Cricetulus griseus I79_000667 – Protein disulfide-isomerase A5

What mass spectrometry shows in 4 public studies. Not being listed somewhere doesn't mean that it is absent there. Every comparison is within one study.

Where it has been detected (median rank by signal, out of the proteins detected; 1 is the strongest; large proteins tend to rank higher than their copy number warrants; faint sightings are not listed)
• CHO-K1GS cells	rank 860 of 4700 (1 study)
• CHO-K1 cells	rank 1100 of 4400 (3 studies, 780 to 1700)

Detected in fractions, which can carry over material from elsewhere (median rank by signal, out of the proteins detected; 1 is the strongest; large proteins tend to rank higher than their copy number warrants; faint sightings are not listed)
• CHO cells, subcellular fractions pooled	rank 950 of 4600 (1 study)